Title: Homo sapiens CORO2A, Coronin-2A

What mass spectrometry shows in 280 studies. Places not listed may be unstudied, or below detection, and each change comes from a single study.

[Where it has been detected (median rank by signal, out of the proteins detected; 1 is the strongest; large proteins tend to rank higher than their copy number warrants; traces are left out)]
intestinal organoid monolayers (Homo sapiens with microbial community)	rank 560 of 6300 (1 study)
NCI-H660 cells	rank 1500 of 9500 (1 study)
MKL-1 cells (Homo sapiens with Merkel cell polyomavirus)	rank 960 of 3900 (1 study)
jejunal enterocytes	rank 1300 of 6200 (1 study)
KM12 cells	rank 1400 of 6700 (1 study)
enteroids	rank 1500 of 6300 (1 study)
ileum	rank 1200 of 3500 (1 study)
jejunal mucosa	rank 1700 of 6400 (1 study)
induced hepatocytes	rank 1600 of 5900 (1 study)
intestinal epithelial cell monolayers	rank 1500 of 5500 (1 study)
urothelial cells	rank 1900 of 7500 (1 study)
Huh7 cells (Homo sapiens with SARS coronavirus)	rank 1700 of 6500 (1 study)
urothelial cells (Homo sapiens with BK polyomavirus)	rank 1900 of 7500 (1 study)
trophectoderm-like cells	rank 2100 of 8600 (1 study)
OKF6/TERT1 cells	rank 1400 of 4100 (1 study)
SCC-25 cells	rank 1300 of 3300 (1 study)
N/TERT-1 keratinocytes	rank 1900 of 6900 (1 study)
jejunal enteroids	rank 1900 of 6700 (1 study)
colon goblet cells	rank 1900 of 6800 (1 study)
COR-L24 cells	rank 2400 of 8500 (1 study)
bronchoalveolar lavage fluid	rank 1800 of 4600 (1 study)
keratinocytes	rank 1700 of 4300 (3 studies, 1400 to 2000)
metastatic pancreatic ductal adenocarcinoma tumor	rank 2300 of 7000 (1 study)
ARPE-19 cells	rank 2500 of 8300 (1 study)
midbrain organoids	rank 2200 of 6300 (1 study)
intermediate monocytes	rank 1800 of 4100 (1 study)
HBLAK cells	rank 1500 of 2400 (1 study)
WaGa cells (Homo sapiens with Merkel cell polyomavirus)	rank 1900 of 4200 (1 study)
urothelial tumor cells	rank 1800 of 3700 (1 study)
Huh7 cells (Homo sapiens with MERS coronavirus)	rank 2500 of 6900 (1 study)
Caco-2 cells (Homo sapiens with Severe acute respiratory syndrome coronavirus 2)	rank 2200 of 5100 (4 studies, 1600 to 4600)
SCaBER cells	rank 2200 of 5400 (1 study)
pancreas	rank 2400 of 6300 (2 studies, 2000 to 2900)
KM12L4a cells	rank 2300 of 5600 (1 study)
BeWo b30 cells	rank 2000 of 4000 (1 study)
monocyte-derived macrophages	rank 2200 of 5100 (2 studies, 380 to 4100)
substantia nigra	rank 2200 of 5000 (2 studies, 1400 to 3100)
luminal progenitor cells	rank 2500 of 5800 (1 study)
pancreatic tumor epithelium	rank 1900 of 3200 (1 study)
OE19 cells	rank 1900 of 3200 (1 study)
cerebellum	rank 2100 of 3700 (3 studies, 2000 to 2400)
lung	rank 3200 of 8800 (3 studies, 2000 to 3600)
white matter	rank 2800 of 6900 (1 study)
BxPC-3 cells	rank 2000 of 3400 (2 studies)
KYSE-270 cells	rank 3100 of 8300 (1 study)
VCaP cells	rank 2700 of 6300 (2 studies, 2300 to 3100)
urothelial tumoroids	rank 2200 of 3800 (1 study)
HepG2 cells	rank 3100 of 7700 (13 studies, middle half 2500 to 3500)
BT-20 cells	rank 3100 of 8100 (1 study)
choroid plexus organoids	rank 2800 of 6300 (1 study)
Merkel cell carcinoma xenograft tumor (Homo sapiens with Mus musculus)	rank 3700 of 11000 (1 study)
HPAF-II cells	rank 2500 of 4900 (1 study)
prefrontal cortex	rank 3400 of 8500 (1 study)
SW1463 cells	rank 3400 of 8600 (1 study)
iPSC-derived neurons	rank 3200 of 7500 (4 studies, 1600 to 3800)
N/TERT keratinocytes	rank 2500 of 4700 (1 study)
colorectal tumor	rank 3300 of 8000 (2 studies, 2900 to 3700)
induced pluripotent stem cells	rank 3300 of 7800 (11 studies, middle half 3100 to 4700)
bronchial epithelial cells	rank 2200 of 3700 (1 study)
MD55A3 cells	rank 3200 of 7700 (1 study)
embryoid bodies	rank 2600 of 4700 (1 study)
HaCaT cells	rank 3600 of 9000 (2 studies, 3600 to 3700)
colon	rank 2500 of 4400 (3 studies, 2500 to 2900)
SK-N-BE(2) cells	rank 3300 of 7600 (1 study)
BE(2)-C cells	rank 3300 of 7400 (1 study)
T24 cells	rank 3400 of 7700 (2 studies, 2700 to 4200)
IMR-90 cells	rank 3300 of 7500 (1 study)
NB1 cells	rank 3500 of 8300 (2 studies, 3400 to 3700)
Purkinje cells	rank 2300 of 3400 (1 study)
prostate cancer cells	rank 3800 of 9600 (1 study)
pancreatic tumor	rank 3500 of 8200 (2 studies, 2000 to 5000)
limbal epithelial stem cells	rank 2500 of 4100 (1 study)
bile duct	rank 2700 of 4600 (1 study)
Calu-3 cells (Homo sapiens with Severe acute respiratory syndrome coronavirus 2)	rank 3400 of 7400 (3 studies, 2200 to 4500)
skin organoid epidermis	rank 3300 of 7100 (1 study)
MFM223 and MDA-MB-231 cells	rank 3300 of 6900 (1 study)
HT-29 cells	rank 3500 of 8000 (4 studies, 1900 to 4300)
PeTa cells	rank 2400 of 3700 (1 study)
THP-1 macrophages (Homo sapiens with Vaccinia virus)	rank 3400 of 7200 (1 study)
A375 cells	rank 3800 of 9000 (1 study)
blood neutrophils	rank 2600 of 4100 (5 studies, 2200 to 2900)
K562 cells	rank 3500 of 7200 (12 studies, middle half 2600 to 4100)
testis	rank 3100 of 5700 (1 study)
LNCaP cells	rank 3400 of 6700 (3 studies, 2900 to 4400)
iPSC-derived cardiomyocytes	rank 3300 of 6500 (3 studies, 3300 to 4400)
KM12SM cells	rank 3400 of 6700 (1 study)
prostate cancer organoids	rank 3500 of 7100 (1 study)
lung adenocarcinoma cells	rank 3500 of 7100 (2 studies, 2700 to 4400)
microglia	rank 3600 of 7200 (1 study)
HEK293 Flp-In cells	rank 3900 of 8400 (1 study)
Caco-2 cells	rank 3300 of 6000 (4 studies, 1600 to 4900)
induced neurons	rank 3700 of 7600 (3 studies, 3500 to 3700)
AsPC-1 cells	rank 3100 of 5300 (2 studies, 2300 to 4000)
neutrophils	rank 2800 of 4100 (2 studies, 2100 to 3400)
SK-BR-3 cells	rank 3200 of 5700 (2 studies, 3000 to 3400)
exocrine pancreas parenchyma	rank 3300 of 5900 (1 study)
Huh7 cells (Homo sapiens with Severe acute respiratory syndrome coronavirus 2)	rank 3300 of 5900 (2 studies, 2900 to 3700)
Huh7 cells	rank 3800 of 7600 (7 studies, 2400 to 5100)
SUM159PT cells	rank 3200 of 5500 (1 study)
hippocampus	rank 3000 of 4700 (2 studies, 2500 to 3600)
cerebral organoids	rank 3200 of 5400 (1 study)
nasal epithelium ALI culture (Homo sapiens with Severe acute respiratory syndrome coronavirus 2)	rank 2900 of 4300 (1 study)
colon organoids	rank 3800 of 7500 (1 study)
Jurkat cells	rank 3600 of 6800 (3 studies, 3300 to 4500)
iPSC-derived cardiomyocyte differentiation culture	rank 2900 of 4400 (1 study)
NIH:OVCAR-3 cells	rank 3100 of 4900 (1 study)
esophagus	rank 3400 of 5900 (2 studies, 2800 to 4000)
MCF10A cells	rank 3800 of 7200 (5 studies, 2700 to 5100)
embryonic stem cells	rank 3800 of 7200 (5 studies, 2800 to 4900)
temporal cortex	rank 3300 of 5300 (1 study)
breast tumor	rank 3400 of 5700 (2 studies, 2900 to 3800)
KM12C cells	rank 3700 of 6800 (1 study)
iPSC-derived dopaminergic neurons	rank 4200 of 8800 (1 study)
nasal epithelium ALI culture	rank 3000 of 4300 (1 study)
lung tumor	rank 3800 of 6800 (2 studies, 3400 to 4100)
PC-3 cells	rank 4300 of 9000 (1 study)
Calu-3 cells	rank 4000 of 7400 (2 studies, 3500 to 4400)
THP-1 macrophages	rank 3700 of 6300 (2 studies, 3500 to 3800)
LS180 cells	rank 4800 of 11000 (1 study)
transplanted colon organoids	rank 3200 of 4700 (1 study)
H460 cells	rank 3800 of 6500 (1 study)
OVSAHO cells	rank 3300 of 5000 (1 study)
organotypic epidermis	rank 3800 of 6700 (1 study)
CA1 region of hippocampus	rank 3500 of 5300 (1 study)
A549 cells	rank 4400 of 8700 (2 studies, 3600 to 5300)
SNU-387 cells	rank 3800 of 6300 (2 studies, 3100 to 4500)
VL-17A cells	rank 3700 of 6100 (1 study)
pluripotent stem cells	rank 3600 of 5600 (1 study)
Capan-2 cells	rank 3400 of 4900 (1 study)
fibroblasts	rank 4000 of 6800 (1 study)
retinal pigment epithelium	rank 4100 of 7100 (1 study)
SU.86.86 cells	rank 4400 of 7900 (1 study)
bronchial epithelial cells (Homo sapiens with Severe acute respiratory syndrome coronavirus 2)	rank 3700 of 5400 (1 study)
HCT116 cells	rank 5000 of 9900 (2 studies, 4000 to 6000)
T cells	rank 3700 of 5400 (1 study)
liver metastasis	rank 4300 of 7000 (1 study)
CD8+ CAR-T cells	rank 4100 of 6400 (1 study)
U2OS cells	rank 4500 of 7600 (5 studies, 3000 to 5100)
GP2d cells	rank 4000 of 6200 (1 study)
cultured breast cell line	rank 4300 of 6900 (1 study)
OVCAR-8 cells	rank 4000 of 6000 (1 study)
A431 cells	rank 4600 of 8000 (2 studies, 4100 to 5200)
MCF-7 cells	rank 4500 of 7400 (5 studies, 3000 to 5400)
fibroblasts (Homo sapiens with Human betaherpesvirus 5)	rank 4300 of 6900 (1 study)
MDA-MB-468 cells	rank 4300 of 6700 (3 studies, 3900 to 4400)
SW480 cells	rank 4900 of 8500 (3 studies, 4600 to 5500)
placenta barrier model	rank 4500 of 7200 (1 study)
T-ALL cells	rank 4600 of 7500 (1 study)
A549 cells (Homo sapiens with Influenza A virus)	rank 5000 of 8600 (1 study)
iPSC-derived cardiac cells	rank 4500 of 6800 (1 study)
hESC-derived organoids	rank 4600 of 7200 (1 study)
HFFF-TERT fibroblasts (Homo sapiens with Human betaherpesvirus 5)	rank 4800 of 7800 (1 study)
patient-derived tumoroids	rank 4500 of 6600 (1 study)
MDA-MB-231 cells	rank 4400 of 6400 (7 studies, 2300 to 5700)
HAP1 cells	rank 4700 of 7400 (4 studies, 2900 to 5500)
HEK293T cells	rank 4900 of 8000 (6 studies, 2600 to 5400)
NCI-H1975 cells	rank 4900 of 7900 (1 study)
colorectal cancer organoids	rank 4500 of 6400 (1 study)
HT-1080 cells	rank 5200 of 8500 (2 studies, 5000 to 5300)
SW620 cells	rank 5000 of 7900 (1 study)
iPSC-derived endothelial cells	rank 4600 of 6700 (1 study)
HEK293 cells	rank 5400 of 8900 (5 studies, 3300 to 7000)
MCF7 and T47D cells	rank 5000 of 7400 (1 study)
gastric cancer cell lines	rank 5000 of 7500 (1 study)
CD4+ T cells	rank 5100 of 7700 (1 study)
NALM-6 cells	rank 5200 of 8100 (1 study)
KCNR cells	rank 5400 of 8700 (1 study)
LM2 cells	rank 4900 of 7100 (1 study)
Mast97 cells	rank 5500 of 8700 (1 study)
lymphoma cell lines	rank 5600 of 9100 (1 study)
293T cells	rank 5100 of 7600 (1 study)
SNU-C5 cells	rank 5300 of 8000 (1 study)
293T cells (Homo sapiens with Severe acute respiratory syndrome coronavirus 2)	rank 5200 of 7600 (1 study)
Flp-In 293 cells	rank 5200 of 7700 (1 study)
SH-SY5Y cells	rank 5800 of 9400 (5 studies, 3800 to 6500)
SNU-C5 cells (Homo sapiens with Escherichia coli)	rank 5800 of 9100 (1 study)
SEM cells	rank 5500 of 8100 (1 study)
HMC3 cells	rank 5600 of 8200 (1 study)
MAST109 cells	rank 5800 of 8700 (1 study)
foreskin fibroblasts	rank 5900 of 9000 (1 study)
Flp-In T-REx 293 cells	rank 5800 of 8300 (1 study)
1321N1 cells	rank 6900 of 11000 (1 study)

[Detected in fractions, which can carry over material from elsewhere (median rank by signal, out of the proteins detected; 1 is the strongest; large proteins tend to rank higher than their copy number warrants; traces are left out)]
bronchial epithelial cells, mucus	rank 1100 of 4000 (1 study)
nasal epithelial cells, mucus	rank 1200 of 4000 (1 study)

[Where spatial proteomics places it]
nucleus	U2OS cells, NCI-H1568 cells
actin cytoskeleton	HEK293 cells
plasma membrane	iNeurons

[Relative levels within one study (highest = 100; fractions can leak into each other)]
upper aerodigestive tract cancer cell lines 100, pancreas cancer cell lines 66, esophagus cancer cell lines 56, thyroid cancer cells 51, down to bone cancer cell lines 16
SK-BR-3 cells 100, HCC1937 cells 74, HCC70 cells 61, HCC1954 cells 58, down to BT-549 cells 33
MDA-MB-157 cells 100, HCC1419 cells 83, HCC1143 cells 68, HCC38 cells 63, down to CAL-51 cells 39
SUM185PE cells 100, MDA-MB-468 cells 31, HCC1937 cells 29, MDA-MB-231 cells 27, down to HCC1599 cells 16
induced pluripotent stem cells 100, HT-29 cells 77, RKO cells 17
embryoid bodies 100, embryonic stem cells 76, foreskin fibroblasts 40
HPB-ALL cells 100, CCRF-HSB-2 cells 64, CCRF-CEM cells 57, TALL-104 cells 53, down to 380 cells 6
COR-L24 cells 100, KYSE-270 cells 60, SU.86.86 cells 25
induced pluripotent stem cells 100, iPSC-derived endothelial cells 36
CAL-33 cells 100, SK-N-AS cells 86, Jurkat cells 12, HEK293T cells 5
HuH-6 cells 100, Huh7 cells 82, HepG2 cells 81, SNU-387 cells 43, down to HLF cells 4
K562 cells 100, MCF7 cells 55, NCI-H1975 cells 45, A431 cells 37, down to SK-MEL-147 cells 11
U2OS cells 100, LNCaP cells 74, Jurkat cells 55, HepG2 cells 41, down to GAMG cells 2
Huh-6 cells 100, HepG2 cells 81, Huh7 cells 81, SNU-387 cells 42, down to HLF cells 4
fractions of neural stem cells: nucleus 100, cytosol 41, whole 26

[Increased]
surgically resected breast tissue from patients with triple-negative breast cancer | triple-negative breast tumor vs matched adjacent non-tumor tissue | 2.2-fold (n=9)
differentiated epithelial cells of human colon organoids grown in vitro vs stem cells of human colon organoids grown in vitro | differentiated cells vs stem cells | 2.9-fold (n=3)
goblet cells of human colon organoids grown in vitro vs stem cells of human colon organoids grown in vitro | goblet cells vs stem cells | 1.8-fold (n=3)
microdissected parenchymal regions of pancreas from pancreatic ductal adenocarcinoma patients | neoplastic parenchyma vs histologically healthy acinar parenchyma | 2.5-fold (n=9)
patient-derived GNS166 glioma stem cells cultured as adherent neural stem cell cultures | 5 µM FRB44 vs untreated | 2.1-fold (n=4)
patient-derived GNS166 glioma stem cells cultured as adherent neural stem cell cultures | 5 µM FRB56 vs untreated | 1.9-fold (n=4)
CD34-positive hematopoietic stem cells from mobilized peripheral blood of healthy donors, expanded in vitro | 14 days on 2D polystyrene vs day 0 | 3.1-fold (n=4)
CD34-positive hematopoietic stem cells from mobilized peripheral blood of healthy donors, expanded in vitro | 14 days on 3D PDMS scaffolds vs day 0 | 3.1-fold (n=4)
human IMR90 lung fibroblasts | replicative senescence vs proliferative cells | 1.5-fold (n=4)
induced hepatocytes differentiated from human iPSCs in culture vs human induced pluripotent stem cells | induced hepatocytes vs iPSCs, both control | 5.4-fold (n=5)
H9 human embryonic stem cells differentiating into induced neurons by NGN2 induction | day 1 vs day 0 of neuronal differentiation | 1.5-fold (n=2)
H9 human embryonic stem cells differentiating into induced neurons by NGN2 induction | day 2 vs day 0 of neuronal differentiation | 1.7-fold (n=2)
H9 human embryonic stem cells differentiating into induced neurons by NGN2 induction | day 4 vs day 0 of neuronal differentiation | 1.5-fold (n=2)
H9 human embryonic stem cells differentiating into induced neurons by NGN2 induction | day 6 vs day 0 of neuronal differentiation | 1.4-fold (n=2); this study has 4 more such comparisons
human induced pluripotent stem cells 201B7 vs human dermal fibroblasts HDF1388 in culture | iPSC 201B7 vs parental dermal fibroblasts | quantified only in iPSC (n=3)
decellularized extracellular matrix deposited by iPSC-derived cardiac fibroblasts | pro-fibrotic conditions (no bFGF, higher seeding density) vs control (bFGF) | 2.1-fold (n=3)
human induced pluripotent stem cells differentiated into keratinocytes in culture | day 17 of differentiation vs day 0 | 2.1-fold (n=5)
human KOLF2.1J iPSCs differentiated into neurons in culture | day 14 of neuronal differentiation vs undifferentiated iPSCs | 2.3-fold (n=5)
human KOLF2.1J iPSCs differentiated into neurons in culture | day 21 of neuronal differentiation vs undifferentiated iPSCs | 2.7-fold (n=5)
human KOLF2.1J iPSCs differentiated into neurons in culture | day 28 of neuronal differentiation vs undifferentiated iPSCs | 3.6-fold (n=5)
human NGN3-inducible iPSC-derived neurons (NGN3m line) differentiated in culture | day 5 vs day 0 of doxycycline-induced NGN3 differentiation | 3.6-fold (n=3)
human NGN3-inducible iPSC-derived neurons (NGN3m line) differentiated in culture | day 5 vs day 3 of doxycycline-induced NGN3 differentiation | 2.2-fold (n=3)
human Ff-I01 iPSCs differentiated into hepatocyte-like cells in 2D culture | day 4 of differentiation vs day 0 iPSCs | 3.3-fold (n=2)
human Ff-I01 iPSCs differentiated into hepatocyte-like cells in 2D culture | day 7 of differentiation vs day 0 iPSCs | 3-fold (n=3)
human Ff-I01 iPSCs differentiated into hepatocyte-like cells in 2D culture | day 9 of differentiation vs day 0 iPSCs | 2.8-fold (n=3)
human Ff-I01 iPSCs differentiated into hepatocyte-like cells in 2D culture | day 11 of differentiation vs day 0 iPSCs | 5.4-fold (n=3); this study has 3 more such comparisons
human jejunal enteroids derived from adult stem cells | basal-out suspension culture vs Matrigel culture, both in differentiation medium for 6 days | 1.9-fold (n=4)
human jejunal enteroids derived from adult stem cells | apical-out suspension culture vs Matrigel culture, both in differentiation medium for 6 days | 3.4-fold (n=4)
human K029A melanoma cells | chronic BRAF-inhibitor resistant vs parental, both DMSO-treated | 2.7-fold (n=3)
lysosomes isolated by Lyso-IP from human K562 CRISPRi cells (total lysosomal extract) | MYLIP knockdown vs non-targeting control | 1.5-fold (n=3)
human LNCaP cells grown in charcoal-stripped serum medium | 10 nM R1881 vs ethanol vehicle | 2.3-fold (n=3)
human LUHMES cells differentiated towards neurons in culture | day 15 of differentiation vs day 0, wild type | 1.9-fold (n=3)
human MCF7 breast cancer cells | long-term estrogen-deprived (LTED) vs parental, both serum-starved and unstimulated | 2.3-fold (n=3)
human MCF7 breast cancer cells | long-term estrogen-deprived (LTED) cells in their own estrogen-free medium vs parental cells in normal medium | 3.6-fold (n=3)
human MCF7 breast cancer cells | long-term estrogen deprivation vs parental regular medium | 1.9-fold (n=3)
human OCI-Ly18 diffuse large B cell lymphoma cells | EZH2 inhibitor vs DMSO | 2.1-fold (n=4)
human OCI-Ly18 diffuse large B cell lymphoma cells | DOT1L inhibitor plus EZH2 inhibitor vs DMSO | 1.7-fold (n=4)
human OCI-Ly8 diffuse large B cell lymphoma cells | DOT1L inhibitor vs DMSO | 1.7-fold (n=4)
human OCI-Ly8 diffuse large B cell lymphoma cells | EZH2 inhibitor vs DMSO | 2.3-fold (n=4)
human OCI-Ly8 diffuse large B cell lymphoma cells | DOT1L inhibitor plus EZH2 inhibitor vs DMSO | 3-fold (n=4)
human PANC-1 pancreatic cancer cells | RMC-7977 (24 h) vs DMSO | 2.2-fold (n=3)
human PANC-1 pancreatic cancer cells | RMC-7977 (168 h) vs DMSO | 3.4-fold (n=3)
pancreatic cells differentiated in vitro from human embryonic stem cell line HUES8 | day 59 duct-like organoids vs day 13 pancreatic progenitors | 1.4-fold (n=3)
human PC3 cells | compound T (48 h) vs DMSO | 1.6-fold (n=3)
human SH-SY5Y neuroblastoma cells | differentiated vs undifferentiated, wild type | 1.9-fold (n=3)
human SH-SY5Y neuroblastoma cells | FT671 vs DMSO, undifferentiated | quantified only in Undiff FT671 (n=3)
human SW1222 colorectal cancer cells | hypoxia vs normoxia, both at pH 7.4 | 2.3-fold (n=3)
human SW1222 colorectal cancer cells | hypoxia vs normoxia, both at pH 6.4 | 2-fold (n=3)
PMA-differentiated human THP-1 macrophages vs human THP-1 cells | PMA-differentiated M0 macrophages vs undifferentiated THP-1 monocytes | 1.7-fold (n=3)
human U251 glioblastoma cells under continuous temozolomide treatment | temozolomide for 3 days vs untreated | 3-fold (n=5)
human U251 glioblastoma cells under continuous temozolomide treatment | temozolomide for 6 days vs untreated | 3-fold (n=5)
human U251 glioblastoma cells under continuous temozolomide treatment | temozolomide for 10 days vs untreated | 2.3-fold (n=5)
human VCaP prostate cancer cells after 2 days in hormone-deprived medium | 1 nM R1881 for 28 h vs DMSO | 1.8-fold (n=3)
human WI-38 fibroblast cells | aging vs control | 1.4-fold

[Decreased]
human A375 melanoma cells | 12 h vs 0 h in culture, untreated | 1.5-fold (n=3)
purified blood neutrophil granulocytes from humans | chronic granulomatous disease vs healthy | 2-fold (n=5)
brain tissue from human donors | c9+FTLD-TDP vs healthy control | 2.4-fold (n=10)
human C3A hepatocellular carcinoma cells | 3D culture vs 2D culture | 2-fold (n=3)
10-week cortical organoids differentiated from human induced pluripotent stem cells vs human induced pluripotent stem cells (UCLiOO017-A-1 line) | cortical organoids (IDMA medium) vs undifferentiated iPSCs | 1.6-fold (n=3)
10-week cortical organoids differentiated from human induced pluripotent stem cells vs human induced pluripotent stem cells (UCLiOO017-A-1 line) | cortical organoids (BrainPhys medium) vs undifferentiated iPSCs | 2.1-fold (n=3)
embryoid bodies differentiated from human hi12 iPSCs vs human hi12 induced pluripotent stem cells | embryoid bodies vs iPSCs | 2.5-fold (n=3)
embryoid bodies differentiated from human H9 embryonic stem cells vs human H9 embryonic stem cells | embryoid body differentiation vs undifferentiated stem cells | 1.4-fold (n=3)
human HEK293T cells | chronic heat stress 39 °C for 1 day vs 37 °C, wild type | 2.1-fold (n=3)
human HEK293T cells | chronic heat stress 39 °C for 1 day vs 37 °C, Hsp90α knockout | 1.6-fold (n=3)
human HEK293T cells | chronic heat stress 39 °C for 4 days vs 37 °C, Hsp90α knockout | 1.7-fold (n=3)
human HMC3 microglia cells | PLD3 knockout vs wild type | 1.7-fold (n=3)
proliferative early-passage human IMR90 lung fibroblasts | DMAG-17 (3 days) vs untreated | 1.7-fold (n=3)
human iPSC-derived cardiomyocytes | day 60 vs day 5 of maturation, wild type | 3.4-fold (n=3)
human iPSC-derived endothelial cells vs human induced pluripotent stem cells | iPSC-derived endothelial cells (day 21) vs undifferentiated iPSCs | 2.8-fold (n=3)
early-stage non-small cell lung cancer tumours | large cell carcinoma vs adenocarcinoma | 1.3-fold (n=22)
human NCI-H1944 lung adenocarcinoma cells | IFN-γ (48 h) vs no IFN-γ, both with PTP4A1 siRNA | 1.3-fold (n=3)
human PC3 prostate cancer cells vs human RWPE-1 benign prostate epithelial cells | PC3 prostate cancer cells vs benign RWPE-1 cells, both in MEM | 1.7-fold (n=3)
human WaGa Merkel cell carcinoma cells | TA shRNA knockdown vs no knockdown, both with doxycycline for 9 days | 2-fold (n=3)
human WERI-RB1 retinoblastoma cells | etoposide-resistant WERI-ETOR vs parental WERI-RB1 | 2.1-fold (n=5)

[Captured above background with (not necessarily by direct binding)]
anti-FLAG pull-downs from human HCT116 cells | FLAG-BGRL pull-down vs empty vector | 2.1-fold (n=6)
anti-GFP pull-downs from human HCT116 cells | RPS3A-GFP pull-down vs untagged control | 6-fold (n=3)
anti-FLAG pull-downs from human HEK293T cells | RPL19-9xFLAG pull-down vs parental HEK293T pull-down | 2.4-fold (n=4)
anti-FLAG pull-downs from human HEK293T cells expressing dCas9 and a CXCR4-targeting gRNA | MCP-BEL1-VP16x2 pull-down vs unfused MCP pull-down | quantified only in BEL1-VP16x2 (n=4)
anti-FLAG pull-downs from human HEK293T cells expressing dCas9 and a CXCR4-targeting gRNA | MCP-VP16x2-BEL1 pull-down vs unfused MCP pull-down | quantified only in VP16x2-BEL1 (n=4)
anti-FLAG pull-downs from human HEK293T cells expressing dCas9 and a CXCR4-targeting gRNA | MCP-VIRF2-ICP4-11-MLLx3 pull-down vs unfused MCP pull-down | quantified only in VIRF2-ICP4-MLLx3 (n=4)
anti-FLAG pull-downs from human HKE3 cells | FLAG-BGRL pull-down vs empty vector | 3.2-fold (n=8)

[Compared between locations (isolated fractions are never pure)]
Homo sapiens A549 cells | late vs early endosomes, infected without amphotericin B | 2-fold lower (n=3)
Homo sapiens CD4+ T cells | nucleus vs cytosol, resting cells | 4.5-fold higher (n=3)
Homo sapiens | foreskin fibroblasts vs H9 embryonic stem cells | 1.6-fold lower (n=3)
Homo sapiens | foreskin fibroblasts vs HS980 embryonic stem cells | 1.9-fold lower (n=3)
Homo sapiens | HepG2 cells vs PH5CH hepatocytes | 3-fold higher (n=3)
Homo sapiens | HUVECs vs iPSCs | quantified only in iPSC (n=3)
Homo sapiens | hiPS cells vs HEK293 cells, both carrying inducible KRAB-dCas9 | 6.7-fold higher (n=3)
human neural stem cells | nucleus vs whole cell input | 3.3-fold higher (n=4)
human neural stem cells | nucleus vs cytosol | 2.3-fold higher (n=4)
Homo sapiens | RKO cells vs iPSCs | 6-fold lower (n=3)

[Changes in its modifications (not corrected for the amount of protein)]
S423 phosphorylation (Q92828): human BT-474 cells | 10% serum (10 min) vs untreated | 3.5-fold higher (n=4)
S423 phosphorylation (Q92828): human DLD-1 cells | 10% serum (10 min) vs untreated | 7.2-fold higher (n=4)
S423 phosphorylation (Q92828): human HaCaT cells | 10% serum (10 min) vs untreated | 2.1-fold higher (n=4)
S423 phosphorylation (Q92828): human ML-1 cells | 10% serum (10 min) vs untreated | 2.4-fold higher (n=4)